Title: EEF1D, Elongation factor 1-delta in Homo sapiens [P29692] (entries 1 to 286 of 1432)

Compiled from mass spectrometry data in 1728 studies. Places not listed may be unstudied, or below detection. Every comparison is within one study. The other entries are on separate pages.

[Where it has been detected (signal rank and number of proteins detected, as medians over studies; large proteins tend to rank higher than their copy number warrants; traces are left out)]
• CaOV3 cells — no. 23 of 5000 (1 study)
• HEK293A cells — no. 31 of 4400 (1 study)
• A1847 cells — no. 32 of 4400 (1 study)
• pancreatic stroma — no. 22 of 2000 (1 study)
• MDA-MB-436 cells — no. 20 of 1600 (1 study)
• BT40 cells — no. 34 of 4600 (1 study)
• KURAMOCHI cells — no. 38 of 5100 (1 study)
• SEM cells — no. 49 of 8100 (1 study)
• ES-2 cells — no. 39 of 4800 (1 study)
• NIH:OVCAR-3 cells — no. 42 of 4900 (1 study)
• Panc 10.05 cells — no. 47 of 5500 (1 study)
• OVSAHO cells — no. 46 of 5000 (1 study)
• HUVEC-CS cells — no. 57 of 5900 (1 study)
• JSQ-3 cells — no. 44 of 3300 (1 study)
• IGROV1 cells — no. 58 of 5200 (1 study)
• NCI-H23 cells — no. 61 of 5400 (2 studies, 36 to 86)
• ERα-CALUX cells — no. 57 of 4700 (1 study)
• JHOC-5 cells — no. 69 of 6900 (2 studies, 40 to 98)
• KG-1a cells — no. 66 of 6000 (1 study)
• JJN-3 cells — no. 79 of 8400 (1 study)
• SW1463 cells — no. 80 of 8600 (1 study)
• EBC-1 cells — no. 62 of 5000 (2 studies, 47 to 76)
• A549-ACE2 cells (Homo sapiens with Severe acute respiratory syndrome-related coronavirus) — no. 66 of 5700 (1 study)
• HFE145 cells — no. 45 of 2400 (1 study)
• OVCAR-3 cells — no. 81 of 7300 (3 studies, 63 to 400)
• H1299 cells — no. 85 of 7300 (3 studies, 73 to 260)
• OE19 cells — no. 59 of 3200 (1 study)
• U251 cells — no. 77 of 5400 (3 studies, 77 to 97)
• 1321N1 cells — no. 110 of 11000 (1 study)
• exocrine pancreas — no. 80 of 5800 (2 studies, 40 to 120)
• HFFF-TERT fibroblasts (Homo sapiens with human cytomegalovirus) — no. 80 of 5800 (1 study)
• A431 cells — no. 86 of 6200 (4 studies, 75 to 130)
• HCC1937 cells — no. 71 of 4100 (1 study)
• PANC-1 and stellate cell co-culture — no. 53 of 2200 (1 study)
• RPMI-8226 cells — no. 79 of 4900 (3 studies, 61 to 170)
• SU.86.86 cells — no. 100 of 7900 (1 study)
• SQ20B cells — no. 66 of 3200 (1 study)
• brainstem organoids — no. 64 of 3000 (1 study)
• KG-1 cells — no. 94 of 6000 (1 study)
• cholangiocytes — no. 100 of 7500 (1 study)
• SKOV3-IP1 cells — no. 97 of 6300 (1 study)
• stem cell-derived islets — no. 84 of 4700 (1 study)
• LP-1 cells — no. 110 of 8100 (1 study)
• H4 neuroglioma cells — no. 73 of 3500 (1 study)
• A431/CCKBR cells — no. 74 of 3500 (1 study)
• MKN45 cells — no. 62 of 2400 (1 study)
• RCC4 cells — no. 100 of 6300 (1 study)
• OVCAR-8 cells — no. 99 of 6000 (3 studies, 43 to 140)
• EGI-1 cells — no. 98 of 5800 (1 study)
• HEL92.1.7 cells — no. 99 of 5800 (1 study)
• SCC61 cells — no. 75 of 3300 (1 study)
• LX-2 cells — no. 110 of 7300 (2 studies, 98 to 120)
• PL45 cells — no. 65 of 2500 (1 study)
• ChiPS4 cells — no. 81 of 3900 (1 study)
• Merkel cell carcinoma xenograft tumor (Homo sapiens with Mus musculus) — no. 140 of 11000 (1 study)
• cardiac endothelial cells — no. 120 of 8400 (1 study)
• PSN1 cells — no. 120 of 8900 (1 study)
• JeKo-1 cells — no. 98 of 5500 (1 study)
• lentoid bodies — no. 120 of 8700 (1 study)
• MFM223 and MDA-MB-231 cells — no. 110 of 6900 (1 study)
• gingival fibroblasts (Homo sapiens with Human alphaherpesvirus 1) — no. 96 of 5200 (1 study)
• BLM cells — no. 120 of 7700 (1 study)
• H1975 cells — no. 74 of 3000 (1 study)
• SK-BR-3 cells — no. 100 of 5600 (3 studies, 32 to 330)
• 143B cells — no. 92 of 4500 (1 study)
• QBI-293 cells — no. 120 of 7000 (1 study)
• low-grade serous ovarian carcinoma cell lines — no. 100 of 5500 (1 study)
• cultured adipocytes — no. 110 of 6000 (1 study)
• jejunal enteroids — no. 110 of 6700 (1 study)
• H1792 cells — no. 76 of 2900 (1 study)
• DU145 cells — no. 110 of 6200 (2 studies, 99 to 130)
• kidney endothelial cells — no. 130 of 8500 (1 study)
• VL-17A cells — no. 110 of 6100 (1 study)
• blood outgrowth endothelial cells — no. 130 of 8300 (1 study)
• PANC-1 cells — no. 89 of 3800 (10 studies, middle half 66 to 98)
• hTERT-BJ-5ta fibroblasts — no. 70 of 2300 (1 study)
• brain endothelial cells — no. 130 of 8500 (1 study)
• EA.hy926 cells — no. 130 of 7900 (2 studies, 87 to 170)
• ECRF24 cells — no. 86 of 3300 (1 study)
• liver endothelial cells — no. 140 of 8400 (1 study)
• NT2 cells — no. 120 of 6100 (2 studies, 110 to 130)
• PLB-985 cells — no. 120 of 5900 (1 study)
• lung endothelial cells — no. 140 of 8500 (1 study)
• Mono-Mac-6 cells — no. 120 of 6000 (1 study)
• DKFZ-BT40 cells — no. 120 of 5600 (1 study)
• A549 cells (Homo sapiens with Influenza B virus) — no. 110 of 5300 (1 study)
• Huh7 cells (Homo sapiens with Poliovirus) — no. 66 of 1800 (1 study)
• RD cells — no. 140 of 7700 (2 studies, 110 to 160)
• hESC-derived organoids — no. 130 of 7200 (1 study)
• SD-1 cells — no. 120 of 5700 (1 study)
• Huh7 cells (Homo sapiens with Zika virus) — no. 67 of 1800 (1 study)
• SKM-1 cells — no. 120 of 6000 (1 study)
• Hs 766T cells — no. 78 of 2400 (2 studies, 77 to 79)
• WM239A cells — no. 140 of 7200 (1 study)
• dental pulp stem cells — no. 110 of 4400 (1 study)
• NCI-H1650 cells — no. 93 of 3300 (1 study)
• bronchial epithelial cells (Homo sapiens with Severe acute respiratory syndrome coronavirus 2) — no. 120 of 5400 (1 study)
• KYSE-270 cells — no. 150 of 8300 (1 study)
• OCI-AML5 cells — no. 120 of 5900 (1 study)
• alveolar type 2 epithelial cells — no. 83 of 2600 (1 study)
• PNT1A cells — no. 120 of 5300 (1 study)
• Huh-7 Lunet cells — no. 85 of 2700 (1 study)
• bronchial epithelial cells (Homo sapiens with Severe acute respiratory syndrome-related coronavirus) — no. 120 of 5400 (1 study)
• lymphoma cell lines — no. 160 of 9100 (1 study)
• LS174T cells — no. 110 of 4700 (2 studies, 110 to 120)
• NCI-H2030 cells — no. 120 of 5600 (2 studies, 85 to 160)
• meibomian gland carcinoma cells — no. 100 of 3800 (1 study)
• A549-hACE2 cells (Homo sapiens with Severe acute respiratory syndrome coronavirus 2) — no. 140 of 6700 (1 study)
• BJ fibroblasts — no. 85 of 2500 (1 study)
• RKO cells — no. 120 of 5200 (9 studies, middle half 95 to 250)
• tumor pericytes — no. 130 of 5600 (1 study)
• MM6 cells — no. 130 of 5900 (1 study)
• T24 cells — no. 110 of 4400 (4 studies, 34 to 150)
• AC16 cells — no. 140 of 6500 (2 studies, 72 to 210)
• SK-MEL-147 cells — no. 160 of 8000 (1 study)
• NCH82 cells — no. 89 of 2600 (1 study)
• U2OS cells — no. 120 of 4800 (20 studies, middle half 85 to 230)
• cultured cancer cells — no. 160 of 8300 (1 study)
• PC-3 cells — no. 130 of 5800 (10 studies, middle half 79 to 590)
• OPM-2 cells — no. 160 of 8100 (1 study)
• 2-cell embryo — no. 140 of 6100 (1 study)
• HGEK-16 gingival keratinocytes (Homo sapiens with Aggregatibacter aphrophilus with Aggregatibacter actinomycetemcomitans) — no. 100 of 3300 (1 study)
• germinal vesicle oocytes — no. 140 of 6000 (1 study)
• LPS141 cells — no. 150 of 6600 (1 study)
• A2780 cells — no. 140 of 6100 (4 studies, 90 to 350)
• limbal epithelial stem cells — no. 120 of 4100 (1 study)
• SU-DIPGXIII cells — no. 93 of 2600 (1 study)
• RS4;11 cells — no. 140 of 5800 (1 study)
• CCRF-CEM cells — no. 110 of 3600 (1 study)
• THP-1 cells (Homo sapiens with Semliki Forest virus) — no. 130 of 4900 (1 study)
• SW1990 cells — no. 150 of 7000 (1 study)
• neural stem cells — no. 170 of 8400 (2 studies, 150 to 190)
• OE33 cells — no. 120 of 4600 (2 studies, 120 to 130)
• 451Lu cells — no. 120 of 4000 (1 study)
• SIG-M5 cells — no. 140 of 5800 (1 study)
• ovarian tumor — no. 160 of 7300 (3 studies, 160 to 340)
• PL-21 cells — no. 140 of 5700 (1 study)
• H441 cells — no. 160 of 7600 (3 studies, 96 to 490)
• SK-MEL-2 cells — no. 150 of 6600 (1 study)
• AsPC-1 cells — no. 120 of 4000 (3 studies, 94 to 120)
• HK-2 cells — no. 130 of 4600 (2 studies, 51 to 200)
• Kasumi-1 cells — no. 130 of 4500 (3 studies, 74 to 420)
• HSC-6 cells — no. 110 of 3200 (1 study)
• bronchial epithelial cells — no. 120 of 3700 (3 studies, 99 to 380)
• HMC3 cells — no. 170 of 8100 (2 studies, 81 to 260)
• A549-hACE2 cells — no. 160 of 6700 (1 study)
• WPMY-1 cells — no. 110 of 3100 (1 study)
• HPB-ALL cells — no. 110 of 3200 (1 study)
• SCC13 cells — no. 130 of 4400 (1 study)
• DKFZ-BT66 cells — no. 150 of 5700 (1 study)
• HCT-15 cells — no. 150 of 5900 (2 studies, 120 to 170)
• MM.1S cells — no. 140 of 5400 (7 studies, 82 to 320)
• HBEC3-KT cells — no. 130 of 4600 (1 study)
• HaCaT cells (Homo sapiens with Human alphaherpesvirus 1) — no. 150 of 5800 (1 study)
• LN-229 cells — no. 86 of 2000 (2 studies, 67 to 110)
• MDA-MB-231 cells — no. 130 of 4100 (40 studies, middle half 89 to 180)
• OMM2.5 cells — no. 110 of 3400 (1 study)
• A549-ACE2 cells (Homo sapiens with Severe acute respiratory syndrome coronavirus 2) — no. 150 of 5700 (3 studies, 67 to 480)
• UT-7 cells — no. 150 of 5900 (1 study)
• trophectoderm stem cells — no. 110 of 3000 (1 study)
• DLD-1 cells — no. 120 of 3800 (9 studies, middle half 120 to 140)
• neural stem cell spheroids — no. 100 of 2600 (1 study)
• BJ-5ta cells — no. 160 of 6400 (1 study)
• HCT116 cells — no. 150 of 5100 (34 studies, middle half 110 to 180)
• LOUCY cells — no. 120 of 3600 (1 study)
• epithelial cells — no. 110 of 2900 (1 study)
• hTERT RPE-1 cells — no. 170 of 7100 (3 studies, 35 to 190)
• SK-OV-3 cells — no. 120 of 3400 (6 studies, 62 to 290)
• MOLM-13 cells — no. 140 of 4800 (4 studies, 57 to 200)
• HT-29 cells — no. 180 of 7100 (6 studies, 100 to 770)
• pancreatic ductal adenocarcinoma cells — no. 79 of 1400 (1 study)
• A549 cells — no. 170 of 6100 (32 studies, middle half 120 to 260)
• coronary artery endothelial cells — no. 130 of 3900 (4 studies, 100 to 610)
• 92-1 cells — no. 120 of 2900 (1 study)
• HUVEC — no. 160 of 6000 (7 studies, 110 to 560)
• MKN cells — no. 100 of 2200 (1 study)
• colon organoids — no. 120 of 3300 (3 studies, 99 to 310)
• SET-2 cells — no. 160 of 5900 (1 study)
• bone marrow reticulocytes — no. 90 of 1700 (1 study)
• H460 cells — no. 150 of 4800 (2 studies, 120 to 170)
• HFF-1 cells — no. 150 of 4700 (4 studies, 120 to 170)
• gastric cancer cell lines — no. 190 of 7500 (1 study)
• BxPC-3 cells — no. 110 of 2400 (3 studies, 74 to 930)
• Caki-1 cells — no. 100 of 2200 (3 studies, 67 to 240)
• EOL-1 cells — no. 170 of 5900 (1 study)
• OCI-AML3 cells — no. 150 of 4300 (3 studies, 140 to 360)
• osteosarcoma cells — no. 190 of 7100 (1 study)
• H9 embryonic stem cells — no. 150 of 4600 (1 study)
• HPAC cells — no. 110 of 2400 (3 studies, 97 to 120)
• MIA PaCa-2 cells — no. 160 of 5100 (13 studies, middle half 120 to 220)
• THP-1 macrophages (Homo sapiens with Vaccinia virus) — no. 190 of 7200 (1 study)
• neuroepithelial stem cells — no. 130 of 3200 (1 study)
• H1688 cells — no. 100 of 2200 (1 study)
• HGEK-16 gingival keratinocytes (Homo sapiens with Aggregatibacter aphrophilus) — no. 130 of 3300 (1 study)
• SUM159PT cells — no. 170 of 5600 (6 studies, 91 to 450)
• liver sinusoidal endothelial cells — no. 190 of 6800 (1 study)
• HEK293 Flp-In cells — no. 210 of 8400 (1 study)
• A549-ACE2 cells — no. 170 of 5700 (3 studies, 71 to 530)
• iPSC-derived myoblasts — no. 170 of 5700 (1 study)
• NUGC-4 cells — no. 110 of 2300 (1 study)
• HEL cells — no. 170 of 5500 (1 study)
• SK-MEL-28 cells — no. 190 of 7000 (2 studies, 180 to 200)
• HAP1 cells — no. 190 of 7000 (12 studies, middle half 160 to 410)
• HGEK-16 gingival keratinocytes — no. 130 of 3100 (1 study)
• HaCaT cells — no. 110 of 2300 (10 studies, middle half 82 to 140)
• U-87 MG cells — no. 160 of 5200 (4 studies, 60 to 1100)
• MCF7 cells — no. 150 of 4100 (38 studies, middle half 91 to 210)
• trophoblast stem cells — no. 170 of 5200 (2 studies, 100 to 230)
• HPAF-II cells — no. 120 of 2700 (3 studies, 110 to 140)
• SUP-T1 cells — no. 120 of 2700 (2 studies)
• SUIT-2 cells — no. 110 of 2300 (2 studies)
• PEER cells — no. 140 of 3400 (1 study)
• MV4-11 cells — no. 190 of 6300 (6 studies, 120 to 660)
• fibroblasts (Homo sapiens with human cytomegalovirus) — no. 190 of 6600 (1 study)
• KGN cells — no. 150 of 4100 (3 studies, 130 to 180)
• head and neck squamous cell carcinoma tumor — no. 220 of 9200 (1 study)
• ACHN cells — no. 140 of 3400 (1 study)
• N/TERT keratinocytes — no. 160 of 4700 (1 study)
• intrahepatic cholangiocarcinoma cell lines — no. 120 of 2700 (1 study)
• hepatic progenitor cells — no. 140 of 3400 (1 study)
• bladder cancer cell lines — no. 170 of 4900 (1 study)
• HGEK-16 gingival keratinocytes (Homo sapiens with Aggregatibacter actinomycetemcomitans) — no. 140 of 3300 (1 study)
• NCI-H1975 cells — no. 180 of 5500 (2 studies, 130 to 220)
• SNU-475 cells — no. 77 of 1000 (1 study)
• SeAx cells — no. 140 of 3500 (1 study)
• renal proximal tubular epithelial cells (Homo sapiens with BK polyomavirus) — no. 210 of 7500 (1 study)
• Flp-In T-REx 293 cells — no. 220 of 8300 (1 study)
• Huh1 cells — no. 180 of 5900 (2 studies, 98 to 270)
• A375R cells — no. 180 of 5600 (1 study)
• SK-MEL-239 cells — no. 170 of 4700 (1 study)
• ML-2 cells — no. 180 of 5800 (1 study)
• hepatic stellate cells — no. 200 of 6400 (1 study)
• HFF-1 cells (Homo sapiens with Human betaherpesvirus 5) — no. 180 of 5100 (1 study)
• myoblasts (Homo sapiens with Zika virus) — no. 140 of 3300 (1 study)
• giant cell tumor of bone cells — no. 210 of 7000 (1 study)
• T47D cells — no. 160 of 4300 (8 studies, middle half 140 to 300)
• renal proximal tubular epithelial cells — no. 220 of 7500 (1 study)
• TT cells — no. 220 of 8100 (1 study)
• brain microvascular endothelial cells — no. 170 of 4900 (5 studies, 74 to 300)
• Jurkat cells — no. 190 of 5600 (19 studies, middle half 160 to 250)
• RPTEC/TERT1 cells — no. 140 of 3300 (2 studies, 120 to 170)
• T cells — no. 150 of 3700 (7 studies, 85 to 420)
• Ewing sarcoma cells — no. 210 of 7300 (1 study)
• cardiac fibroblasts — no. 140 of 3200 (2 studies, 130 to 150)
• HMEC-1 cells — no. 140 of 3300 (1 study)
• ALL-SIL cells — no. 140 of 3300 (1 study)
• bone marrow stromal cells — no. 130 of 2800 (2 studies, 120 to 150)
• Ishikawa cells — no. 190 of 5400 (2 studies, 150 to 220)
• Flp-In 293 cells — no. 220 of 7700 (1 study)
• olfactory neuroepithelial cells — no. 140 of 2900 (1 study)
• HFE cells — no. 100 of 1700 (1 study)
• kidney tubules — no. 180 of 5000 (1 study)
• AGS cells — no. 190 of 5300 (3 studies, 97 to 210)
• SW620 cells — no. 180 of 5000 (6 studies, 150 to 260)
• kidney tubular epithelial cells — no. 250 of 9200 (1 study)
• NT2-D1 cells — no. 180 of 4800 (1 study)
• articular chondrocytes — no. 160 of 4000 (2 studies, 160 to 170)
• pancreatic tumor epithelium — no. 150 of 3200 (1 study)
• RERF-LC-KJ cells — no. 150 of 3300 (1 study)
• SW480 cells — no. 210 of 6500 (9 studies, middle half 190 to 250)
• transplanted colon organoids — no. 180 of 4700 (1 study)
• HEK293T cells (Homo sapiens with Human immunodeficiency virus 1) — no. 74 of 800 (1 study)
• granulosa cells — no. 170 of 4000 (4 studies, 120 to 460)
• blastocyst — no. 200 of 5800 (1 study)
• MD55A3 cells — no. 230 of 7700 (1 study)
• LS180 cells — no. 280 of 11000 (1 study)
• Huh7 cells — no. 210 of 6500 (14 studies, middle half 92 to 390)
• mesenchymal stem cells — no. 180 of 4800 (4 studies, 170 to 480)
• HEK293T cells (Homo sapiens with Human immunodeficiency virus 2) — no. 76 of 820 (1 study)
• urothelial cells (Homo sapiens with BK polyomavirus) — no. 230 of 7500 (1 study)
• MelJuSo cells — no. 190 of 5000 (2 studies, 88 to 290)
• enteroids — no. 210 of 6300 (1 study)
• bone marrow plasma cells — no. 190 of 4900 (2 studies, 140 to 240)
• H4 cells — no. 190 of 5100 (1 study)
• HFFF-TERT fibroblasts (Homo sapiens with Human betaherpesvirus 5) — no. 220 of 7000 (2 studies, 200 to 250)
• MOLT-16 cells — no. 160 of 3400 (1 study)
• MO3.13 cells — no. 120 of 2000 (3 studies, 50 to 190)
• iPSC-derived skeletal muscle cells — no. 92 of 1200 (1 study)
• triple-negative breast cancer cells — no. 130 of 2300 (1 study)
• AC16 cells (Homo sapiens with Severe acute respiratory syndrome coronavirus 2) — no. 180 of 4400 (1 study)
• MDA-MB-468 cells — no. 200 of 5600 (5 studies, 120 to 390)
• urothelial cells — no. 240 of 7500 (1 study)
• A549 cells (Homo sapiens with Influenza A virus) — no. 230 of 7100 (4 studies, 140 to 400)
• Patu-T cells — no. 140 of 2800 (1 study)
• KARPAS-45 cells — no. 160 of 3400 (1 study)
• SCaBER cells — no. 200 of 5400 (1 study)